Blood progenitor cells from Gata2 -77 enhancer mutant mice compared with wild type [1-289 of 578]

GATA-2 is a zinc-finger transcription factor that is essential for the generation and maintenance of hematopoietic stem and progenitor cells. The -77 enhancer, located about 77 kb upstream of Gata2, drives its expression in myeloid and erythroid progenitors. Mice with a mutated -77 enhancer were compared with wild-type mice, using label-free proteomics of FACS-sorted blood progenitor cells. The study was particularly interested in the suppressor of cytokine signalling Socs2.

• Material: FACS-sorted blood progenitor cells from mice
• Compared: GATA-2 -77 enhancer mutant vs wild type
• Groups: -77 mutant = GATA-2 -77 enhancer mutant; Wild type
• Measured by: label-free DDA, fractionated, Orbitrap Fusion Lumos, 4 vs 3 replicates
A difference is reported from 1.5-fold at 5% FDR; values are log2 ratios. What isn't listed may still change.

Of 8258 proteins tested, 238 were higher and 340 lower in “-77 mutant” than in “Wild type”.

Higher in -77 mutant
• Dnajc6 [Q80TZ3] — +4.3, 4/4 agree
• Siva1 [O54926] — +3.5, 4/4 agree
• Snapc3 [Q9D2C9] — +3.3, 4/4 agree
• Slfn5 [Q8CBA2] — +3.1, 4/4 agree
• Hpse [Q6YGZ1] — +2.8, 4/4 agree
• Nlrp1a [Q2LKU9] — +2.8, 4/4 agree
• Tlr2 [Q9QUN7] — +2.8, 4/4 agree
• Tifab [Q8JZM6] — +2.6, 4/4 agree
• Oas3 [Q8VI93] — +2.6, 4/4 agree
• Abhd6 [Q8R2Y0] — +2.5, 4/4 agree
• Prkch [P23298] — +2.4, 4/4 agree
• 1700025G04Rik [Q8K207] — +2.3, 4/4 agree
• Oasl2 [Q9Z2F2] — +2.3, 4/4 agree
• Pmfbp1 [Q9WVQ0] — +2.3, 4/4 agree
• Plxnd1 [Q3UH93] — +2.2, 4/4 agree
• Hpgd [Q8VCC1] — +2.1, 4/4 agree
• Rin2 [Q9D684] — +2.1, 4/4 agree
• Macir [Q8VEB3] — +2.1, 4/4 agree
• Gde1 [Q9JL56] — +2.0, 4/4 agree
• Kynu [Q9CXF0] — +2.0, 4/4 agree
• Slc27a2 [O35488] — +2.0, 4/4 agree
• Ggta1 [P23336] — +2.0, 4/4 agree
• Bcat1 [P24288] — +1.9, 4/4 agree
• Bcl2l14 [Q9CPT0] — +1.9, 4/4 agree
• Tm2d2 [Q8R0I4] — +1.9, 4/4 agree
• Abcb1b [P06795] — +1.8, 4/4 agree
• Dab2 [P98078] — +1.8, 4/4 agree
• Il6st [Q00560] — +1.7, 4/4 agree
• Snx14 [Q8BHY8] — +1.7, 4/4 agree
• Met [P16056] — +1.7, 4/4 agree
• Clec7a [Q6QLQ4] — +1.7, 4/4 agree
• Ctss [O70370] — +1.7, 4/4 agree
• Isg15 [Q64339] — +1.7, 4/4 agree
• H2-T23 [P06339] — +1.6, 4/4 agree
• Xaf1 [Q5NBU8] — +1.6, 4/4 agree
• Q9D9H8 (Mitochondrial protein C2orf69 homolog) — +1.6, 4/4 agree
• S100a4 [P07091] — +1.5, 4/4 agree
• Rundc1 [Q0VDN7] — +1.5, 4/4 agree
• Trappc1 [Q5NCF2] — +1.5, 4/4 agree
• Hsd17b2 [P51658] — +1.5, 4/4 agree
• Cers4 [Q9D6J1] — +1.5, 4/4 agree
• H2-DMa [Q95606] — +1.5, 4/4 agree
• Hdhd3 [Q9CYW4] — +1.5, 4/4 agree
• Tmlhe [Q91ZE0] — +1.5, 4/4 agree
• Tgtp1/Tgtp2 [Q62293] — +1.5, 4/4 agree
• Trim30a [P15533] — +1.4, 4/4 agree
• Mtnd1 [P03888] — +1.4, 4/4 agree
• Ifi203 [E9QAN9] — +1.4, 4/4 agree
• Dgkq [Q6P5E8] — +1.4, 4/4 agree
• Snx10 [Q9CWT3] — +1.4, 4/4 agree
• Grap [Q9CX99] — +1.4, 4/4 agree
• Irf8 [P23611] — +1.4, 4/4 agree
• Sdr39u1 [Q5M8N4] — +1.4, 4/4 agree
• Cox4i2 [Q91W29] — +1.3, 4/4 agree
• Lrsam1 [Q80ZI6] — +1.3, 4/4 agree
• Lpxn [Q99N69] — +1.3, 4/4 agree
• Lgmn [O89017] — +1.3, 4/4 agree
• P2rx7 [Q9Z1M0] — +1.3, 4/4 agree
• Aadac [Q99PG0] — +1.3, 4/4 agree
• Gvin1 [L7N451] — +1.3, 4/4 agree
• Prkag2 [Q91WG5] — +1.2, 4/4 agree
• Atg9a [Q68FE2] — +1.2, 4/4 agree
• Ifitm3 [Q9CQW9] — +1.2, 4/4 agree
• Dhcr24 [Q8VCH6] — +1.2, 4/4 agree
• Csf1r [P09581] — +1.2, 4/4 agree
• Flt3 [Q00342] — +1.2, 4/4 agree
• Manea [Q6NXH2] — +1.2, 4/4 agree
• Zbtb45 [Q52KG4] — +1.2, 4/4 agree
• Tmem176b [Q9R1Q6] — +1.2, 4/4 agree
• Cox19 [Q8K0C8] — +1.1, 4/4 agree
• Ifi207 [D3Z2E7] — +1.1, 4/4 agree
• Irf9 [Q61179] — +1.1, 4/4 agree
• Pyhin1/Ifi214 [Q8BV49] — +1.1, 4/4 agree
• Lgals3bp [Q07797] — +1.1, 4/4 agree
• Dhx58 [Q99J87] — +1.1, 4/4 agree
• Aif1 [O70200] — +1.1, 4/4 agree
• Garre1 [Q8C5X1] — +1.1, 4/4 agree
• Pld4 [Q8BG07] — +1.1, 4/4 agree
• Arhgap32 [Q811P8] — +1.1, 4/4 agree
• Niban2 [Q8R1F1] — +1.1, 4/4 agree
• Lrp1 [Q91ZX7] — +1.1, 4/4 agree
• Gbp3 [Q61107] — +1.1, 4/4 agree
• St3gal5 [O88829] — +1.1, 4/4 agree
• Cenpm [Q9CQA0] — +1.1, 4/4 agree
• Arhgap39 [P59281] — +1.0, 4/4 agree
• Ntaq1 [Q80WB5] — +1.0, 4/4 agree
• Grap2 [O89100] — +1.0, 4/4 agree
• Milr1 [Q3TB92] — +1.0, 4/4 agree
• Mndal [D0QMC3] — +1.0, 4/4 agree
• Dglucy [Q8BH86] — +1.0, 4/4 agree
• Sp100 [O35892] — +1.0, 4/4 agree
• Fgd2 [Q8BY35] — +1.0, 4/4 agree
• Crybg3 [Q80W49] — +1.0, 4/4 agree
• Nrip1 [Q8CBD1] — +1.0, 4/4 agree
• Apobec3 [Q99J72] — +1.0, 4/4 agree
• Ifnar2 [O35664] — +1.0, 4/4 agree
• Chmp6 [B1AZ42] — +1.0, 4/4 agree
• Tspan14 [Q8QZY6] — +1.0, 4/4 agree
• Parp14 [Q2EMV9] — +1.0, 4/4 agree
• Irf5 [P56477] — +1.0, 4/4 agree
• Stk17b [Q8BG48] — +0.9, 4/4 agree
• Usp20 [Q8C6M1] — +0.9, 4/4 agree
• Cdk8 [Q8R3L8] — +0.9, 4/4 agree
• Arl6 [O88848] — +0.9, 4/4 agree
• Sestd1 [Q80UK0] — +0.9, 4/4 agree
• D2hgdh [Q8CIM3] — +0.9, 4/4 agree
• Gvin3 [Q3TBC0] — +0.9, 4/4 agree
• Glipr2 [Q9CYL5] — +0.9, 4/4 agree
• Bdh1 [Q80XN0] — +0.9, 4/4 agree
• Bcl9l [Q67FY2] — +0.9, 4/4 agree
• Tubb6 [Q922F4] — +0.9, 4/4 agree
• Osgepl1 [Q6PEB4] — +0.9, 4/4 agree
• Serpinb6 [Q60854] — +0.9, 4/4 agree
• Psap [E9PZ00] — +0.9, 4/4 agree
• Evl [P70429] — +0.9, 4/4 agree
• Laptm5 [Q3TAZ4] — +0.9, 4/4 agree
• Sh2d5 [Q8JZW5] — +0.9, 4/4 agree
• Palld [Q9ET54] — +0.9, 4/4 agree
• Apoo [Q9DCZ4] — +0.9, 4/4 agree
• Mrps33 [Q9D2R8] — +0.9, 4/4 agree
• Tspan6 [O70401] — +0.9, 4/4 agree
• Rgs3 [Q9DC04] — +0.9, 4/4 agree
• Arhgap31 [A6X8Z5] — +0.9, 4/4 agree
• Abcg1 [Q64343] — +0.9, 4/4 agree
• Afp [P02772] — +0.9, 4/4 agree
• Rassf4 [Q8CB96] — +0.9, 4/4 agree
• Ifi204 [P0DOV2] — +0.8, 4/4 agree
• Ugt1a7 [Q6ZQM8] — +0.8, 4/4 agree
• Mttp [O08601] — +0.8, 4/4 agree
• Rfx3 [P48381] — +0.8, 4/4 agree
• Rbm4b [Q8VE92] — +0.8, 4/4 agree
• Ppp1r12b [Q8BG95] — +0.8, 4/4 agree
• Mthfr [Q9WU20] — +0.8, 4/4 agree
• Nrp1 [P97333] — +0.8, 4/4 agree

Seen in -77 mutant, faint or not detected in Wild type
• Gbp9 [Q8BTS3] — 4/4 replicates
• Rabac1 [Q9Z0S9] — 4/4 replicates
• Rasa4 [Q6PFQ7] — 4/4 replicates
• Rubcnl [Q3TD16] — 4/4 replicates
• Snapc5 [Q8R2K7] — 4/4 replicates
• Hoxa7 [P02830] — 4/4 replicates
• Lat2 [Q9JHL0] — 4/4 replicates
• Angptl2 [Q9R045] — 4/4 replicates
• Zbtb18 [Q9WUK6] — 4/4 replicates
• Aasdh [Q80WC9] — 4/4 replicates
• Cd86 [P42082] — 4/4 replicates
• TCAIM [Q66JZ4] — 4/4 replicates
• Maml3 [D4QGC2] — 4/4 replicates
• Wfdc17 [Q5SSJ1] — 4/4 replicates
• Tfdp2 [Q3TY79] — 4/4 replicates
• Grk3 [Q3UYH7] — 4/4 replicates
• Acot6 [Q32Q92] — 4/4 replicates
• Fut7 [Q11131] — 4/4 replicates
• Cd22 [P35329] — 4/4 replicates

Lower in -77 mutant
• Epx [P49290] — -6.9, 4/4 agree
• Prg2 [Q61878] — -6.3, 4/4 agree
• Hdc [P23738] — -5.8, 4/4 agree
• Gata1 [P17679] — -5.7, 4/4 agree
• Olfm4 [Q3UZZ4] — -5.4, 4/4 agree
• Ca1 [P13634] — -5.3, 3/3 agree
• Ltf [P08071] — -5.2, 4/4 agree
• Stfa3 [P35173] — -4.9, 4/4 agree
• Camp [P51437] — -4.7, 4/4 agree
• Stfa2 [P35174] — -4.3, 3/3 agree
• Ear6 [Q923L7] — -4.3, 4/4 agree
• Cstdc4 [B2RV77] — -4.2, 4/4 agree
• Cstdc5 [Q497J0] — -4.1, 4/4 agree
• Alox15 [P39654] — -4.1, 4/4 agree
• Alox5 [P48999] — -4.0, 4/4 agree
• Dach1 [Q9QYB2] — -3.8, 3/3 agree
• Mylk3 [Q3UIZ8] — -3.8, 3/3 agree
• Ear1 [P97426] — -3.5, 4/4 agree
• Prom1 [O54990] — -3.5, 3/3 agree
• Fcn2 [O70497] — -3.4, 4/4 agree
• Siglec5 [Q920G3] — -3.4, 4/4 agree
• Gnai1 [B2RSH2] — -3.4, 4/4 agree
• Ston2 [Q8BZ60] — -3.2, 4/4 agree
• Rps6ka2 [Q9WUT3] — -3.1, 4/4 agree
• Pklr [P53657] — -3.1, 4/4 agree
• Gchfr [P99025] — -3.1, 4/4 agree
• Spta1 [P08032] — -3.0, 4/4 agree
• Itga2b [Q9QUM0] — -3.0, 4/4 agree
• Ahsp [Q9CY02] — -3.0, 4/4 agree
• Septin5 [Q9Z2Q6] — -2.9, 4/4 agree
• Cebpe [Q6PZD9] — -2.9, 4/4 agree
• Pglyrp1 [O88593] — -2.9, 4/4 agree
• Dpysl5 [Q9EQF6] — -2.8, 4/4 agree
• Mgl2 [Q8JZN1] — -2.8, 4/4 agree
• Ccdc149 [F6V035] — -2.8, 4/4 agree
• Gpc4 [P51655] — -2.8, 2/2 agree
• Olr1 [Q9EQ09] — -2.8, 3/3 agree
• Lcn2 [P11672] — -2.8, 4/4 agree
• Gpx3 [P46412] — -2.7, 3/3 agree
• Hsd11b1 [P50172] — -2.7, 4/4 agree
• Serpine2 [Q07235] — -2.6, 3/3 agree
• Muc13 [P19467] — -2.6, 4/4 agree
• Ndrg2 [Q9QYG0] — -2.6, 4/4 agree
• Csta3 [Q6IE28] — -2.6, 4/4 agree
• Syne1 [A0A1L1STC6] — -2.5, 4/4 agree
• Gna14 [P30677] — -2.5, 3/3 agree
• Chdh [Q8BJ64] — -2.5, 4/4 agree
• Blvrb [Q923D2] — -2.4, 4/4 agree
• Stfa1 [P35175] — -2.4, 4/4 agree
• Vcam1 [P29533] — -2.4, 4/4 agree
• S100a9 [P31725] — -2.4, 4/4 agree
• Ncam1 [P13595] — -2.4, 4/4 agree
• Acss2 [Q9QXG4] — -2.4, 4/4 agree
• Arsb [P50429] — -2.4, 4/4 agree
• Optn [Q8K3K8] — -2.4, 4/4 agree
• Gata2 [O09100] — -2.3, 4/4 agree
• Rab27b [Q99P58] — -2.3, 4/4 agree
• Sqor [Q9R112] — -2.3, 4/4 agree
• Sash1 [P59808] — -2.3, 4/4 agree
• Prkcb [P68404] — -2.3, 4/4 agree
• Dhrs3 [O88876] — -2.3, 4/4 agree
• Gda [Q9R111] — -2.2, 4/4 agree
• Pld3 [O35405] — -2.2, 4/4 agree
• Ltb4r [O88855] — -2.2, 4/4 agree
• Adgrg3 [Q8R0T6] — -2.2, 4/4 agree
• Prss57 [Q14B24] — -2.1, 2/2 agree
• S100a8 [P27005] — -2.1, 4/4 agree
• Elane [Q3UP87] — -2.1, 4/4 agree
• Mcemp1 [Q9D8U6] — -2.0, 3/3 agree
• Grb10 [Q60760] — -2.0, 4/4 agree
• C3 [P01027] — -2.0, 4/4 agree
• Snca [O55042] — -2.0, 4/4 agree
• Glcci1 [Q8K3I9] — -2.0, 4/4 agree
• Tcn2 [O88968] — -2.0, 4/4 agree
• Gca [Q8VC88] — -1.9, 4/4 agree
• Afdn [Q9QZQ1] — -1.9, 4/4 agree
• Fam221a [Q8C790] — -1.9, 2/2 agree
• Pf4 [Q9Z126] — -1.9, 4/4 agree
• Hemgn [Q9ERZ0] — -1.9, 4/4 agree
• Xylt1 [Q811B1] — -1.9, 4/4 agree
• Gpc1 [Q9QZF2] — -1.9, 4/4 agree
• Papss2 [O88428] — -1.9, 4/4 agree
• S100a1 [P56565] — -1.8, 4/4 agree
• Ebf3 [O08791] — -1.8, 4/4 agree
• Aldh3b1/Aldh3b3 [Q80VQ0] — -1.8, 4/4 agree
• Prtn3 [Q61096] — -1.8, 4/4 agree
• Dapk2 [Q8VDF3] — -1.7, 3/3 agree
• Ear2 [P97425] — -1.7, 2/2 agree
• Gstm1 [P10649] — -1.7, 4/4 agree
• Nckap1 [P28660] — -1.7, 4/4 agree
• Myo6 [Q64331] — -1.7, 4/4 agree
• Tm7sf3 [Q9CRG1] — -1.7, 4/4 agree
• Fam241a [Q9CZL2] — -1.6, 4/4 agree
• Rgcc [Q9DBX1] — -1.6, 4/4 agree
• Hacd2 [Q9D3B1] — -1.6, 4/4 agree
• Aatk [Q80YE4] — -1.6, 4/4 agree
• Nucb2 [P81117] — -1.6, 4/4 agree
• Farp1 [F8VPU2] — -1.6, 4/4 agree
• Anxa1 [P10107] — -1.6, 4/4 agree
• App [P12023] — -1.6, 4/4 agree
• Padi2 [Q08642] — -1.6, 4/4 agree
• Fcgr3 [Q9ES92] — -1.6, 4/4 agree
• Irak3 [Q8K4B2] — -1.6, 4/4 agree
• Zbtb16 [Q3UQ17] — -1.5, 4/4 agree
• Tmem63a [Q91YT8] — -1.5, 4/4 agree
• Gfi1b [O70237] — -1.5, 4/4 agree
• Rab44 [Q8CB87] — -1.5, 4/4 agree
• Csgalnact2 [Q8C1F4] — -1.5, 4/4 agree
• Hp [Q61646] — -1.5, 4/4 agree
• Gfi1 [P70338] — -1.5, 4/4 agree
• Svip [Q3UZP4] — -1.5, 4/4 agree
• Gatm [Q9D964] — -1.5, 4/4 agree
• Lmna [P48678] — -1.5, 4/4 agree
• Ublcp1 [Q8BGR9] — -1.5, 4/4 agree
• Gps2 [Q921N8] — -1.5, 4/4 agree
• Adgb [G3UZ78] — -1.5, 4/4 agree
• Pxylp1 [Q8BHA9] — -1.4, 4/4 agree
• Pigq [Q9QYT7] — -1.4, 4/4 agree
• Trem3 [Q9JKE1] — -1.4, 4/4 agree
• Rbpms2 [Q8VC52] — -1.4, 4/4 agree
• Lpcat2 [Q8BYI6] — -1.4, 4/4 agree
• 4921524J17Rik [Q9CR55] — -1.4, 3/3 agree
• Kif1a [P33173] — -1.4, 4/4 agree
• Ivl [P48997] — -1.4, 4/4 agree
• Ppp1r3d [A2AJW4] — -1.4, 4/4 agree
• Rdh10 [Q8VCH7] — -1.4, 4/4 agree
• Fam210b [Q9D8B6] — -1.3, 4/4 agree
• Adgre5 [Q9Z0M6] — -1.3, 4/4 agree
• Prdx5 [P99029] — -1.3, 4/4 agree
• Zfpm1 [O35615] — -1.3, 4/4 agree
• Pfkfb4 [Q6DTY7] — -1.3, 4/4 agree
• Rflnb [Q5SVD0] — -1.3, 4/4 agree
• Ncoa1 [P70365] — -1.3, 4/4 agree
• Mmachc [Q9CZD0] — -1.3, 4/4 agree
• Flot2 [Q60634] — -1.3, 4/4 agree

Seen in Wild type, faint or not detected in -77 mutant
• Itgb2l [Q3UV74] — 3/3 replicates

Proteins of eosinophils (Epx, Prg2, Ear1, Ear6), basophils and mast cells (Hdc), erythroid cells (Gata1, Ca1, Spta1, Pklr), megakaryocytes (Itga2b) and neutrophil granules (Ltf, Camp, Olfm4) are strongly reduced in the mutant. Macrophage and innate-immune regulators (Irf8, Irf5, Tlr2, Aif1, Cd86) and interferon-induced proteins (Oas3, Oasl2, Slfn5, Gbp9) are raised. Because the sorted pool is a mixture of progenitors, much of this difference likely reflects a shift in which lineages the progenitors are committed to, not only regulation within individual cells.